hob Protein hobbit in Drosophila melanogaster

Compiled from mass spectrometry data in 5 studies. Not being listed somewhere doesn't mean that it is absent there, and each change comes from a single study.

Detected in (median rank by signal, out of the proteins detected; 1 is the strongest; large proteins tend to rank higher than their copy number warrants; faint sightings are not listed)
  S2R+ cells — rank 1100 of 4200 (1 study)
  prepupa — rank 2300 of 6900 (1 study)
  larva — rank 2200 of 5000 (1 study)

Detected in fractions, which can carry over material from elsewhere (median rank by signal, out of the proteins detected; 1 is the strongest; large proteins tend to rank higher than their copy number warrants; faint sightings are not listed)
  S2 cells, lipid droplets — rank 940 of 4100 (1 study)

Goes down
  P. entomophila infection (16 h) vs uninfected [dissected guts of adult female Drosophila melanogaster]: 1.8× (n=5)
  salm knockdown vs wild type [indirect flight muscles of adult Drosophila melanogaster]: 3.1× (n=2)

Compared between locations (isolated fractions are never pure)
  jump muscle vs flight muscle [Drosophila melanogaster]: 16× lower (n=2)